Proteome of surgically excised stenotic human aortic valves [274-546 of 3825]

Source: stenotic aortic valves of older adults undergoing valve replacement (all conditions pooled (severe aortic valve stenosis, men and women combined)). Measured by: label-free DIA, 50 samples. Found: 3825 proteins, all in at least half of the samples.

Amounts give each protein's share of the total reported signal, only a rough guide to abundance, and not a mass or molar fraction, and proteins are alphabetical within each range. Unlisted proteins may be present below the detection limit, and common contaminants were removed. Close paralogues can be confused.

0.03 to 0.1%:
ACTN4
ACTR2
AFM
AK5/AK1
ANXA4
APOM
ARPC3
ARPC4
ATP1A1
C1S
CALR
CAPNS1
CBR1
CD151
CD47
CFHR2
CFI
CFP
CKB
CLIC1
CNN1
COL12A1
EEF2
FBLN2
GNB2
H2BC19P/H2BC3/H2BC21/…
HNRNPK
HSPG2
HTRA1
IGHV3-21/IGHV3-9/IGHV3-48/…
IGHV3-49
IGKV2-30
LASP1
MARCKS
OLFML3
PCBP3/PCBP1/PCBP2
PDLIM7
PLEC
RAB11B/RAB11A
RAB7A
RTN4
SELENOP
SERPINH1
SH3BGRL
TALDO1
TIMP1
TKT
TLN1
TPM2
TPM3
UBA1
YWHAG
YWHAQ

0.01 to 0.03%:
ACAN
ACTR3
ADIPOQ
AKR1A1
ALDH1A1
ALDH2
ALDH9A1
ALDOC
ANGPTL2
ANXA7
APOF
APOL1
APRT
ARF3/ARF5/ARF1/…
ARF4
ARHGDIB
ARL6IP5
ARL8A/ARL8B
ARPC2
ARPC5
ATP5ME
BANF1
BASP1
BCAP31
BDH2
BSG
BST2
C4BPB
CA2
CA3
CALU
CANX
CAPG
CAPZA1
CAPZB
CAST
CAT
CAV1
CAVIN1
CCL18
CCN5
CD14
CD163
CD55
CD5L
CD99
CDC42
CDH1
CDH13
CES1
CILP
CLEC11A
CLIC4
CLTC
CNDP2
CNN3
COL3A1
COL4A2
COX4I1
COX5B
CRYAB
CS
CTSZ
CTTN
CUTA
CXCL12
CYB5R3
DDOST
DDX39A/DDX39B
DNAJC8
ECM1
EDIL3
EHD2
EIF4H
EPB41L2
EPHX1
ESD
F10
F11
F12
FKBP2
FSCN1
GDI1
GLO1
GLRX
GLUD2/GLUD1
GNG12
GPX1
H1-5
H2AC20/H2AC6/H2AC25/…
HK1
HLA-A
HNRNPA3
HNRNPD
HNRNPDL
HNRNPM
HSP90AA1
HSPA9
HSPB6
IDH1
IGF2
IGHV1-18
IGHV3-15
IGHV3-35
IGHV3-72
IGHV3-9/IGHV3-43D
IGKV1-17
IGKV1-6/IGKV1D-39/IGKV1D-12/…
IGKV1D-33/IGKV1-33
IGKV2D-24/IGKV2-24
IGKV2D-28/IGKV2-28
IGKV2D-40/IGKV2D-28/IGKV2-40/…
IGKV3D-15
IGLV2-14
IGLV3-21
IGLV8-61
IQGAP1
ISLR
KATNAL2
LAP3
LCP1
LDHB
LMAN2
LMCD1
LMNB2
LPP
LRP1
LTA4H
MAMDC2
MAOB
MAPK1
MFAP2
MFAP5
MTPN
MVP
MYDGF
MYH9
NAMPT
NDRG1
NME2/NME2P1
NNMT
NPC2
NT5E
OLFML1
Immunoglobulin kappa light chain (P0DOX7)
PAMR1
PCBP1
PCOLCE2
PDIA6
PDLIM3
PDXK
PEA15
PGAM1
PGD
PGLS
PGM1
PHB1
PLP2
PLS1
PLTP
PLXDC2
PON3
PPA1
PPIB
PRDX3
PRKCSH
PSME1
PTGDS
QSOX1
RAB5C
RAC1
RAP1A/RAP1B
RAP1B/RAP1BL
RHOA
RNASE4
RPL6
RPS12
RPS18
RPS20
RPS21
RPS3
RPSA
RSU1
S100A13
S100B
SEPTIN7
SERPINA5
SERPINA6
SERPINB6
SFXN3
SKP1
SLC25A3
SLC44A1
SLC4A1
SOD3
SPARC
SPTAN1
SPTBN1
SRI
STIP1
STOM
SUMO4/SUMO2/SUMO3
SYPL1
TBCB
THBS2
THY1
TPD52L2
TPSB2/TPSAB1
TXNDC5
TYMP
UBE2N
UCHL1
UGDH
UGP2
VCP
VDAC1
VDAC2
WARS1
YWHAH
ZYX